== Sccpdh (Saccharopine dehydrogenase-like oxidoreductase), Mesocricetus auratus ==

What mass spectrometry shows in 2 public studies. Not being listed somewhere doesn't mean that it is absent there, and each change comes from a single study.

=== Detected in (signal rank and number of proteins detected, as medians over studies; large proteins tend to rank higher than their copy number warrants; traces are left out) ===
• inferior colliculus  #810 of 5000 (1 study)
• BHK-21 cells  #1400 of 7000 (1 study)

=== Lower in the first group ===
• hamster BHK-21 fibroblast cells | 4 °C cold exposure vs 37 °C | 1.5x (n=4)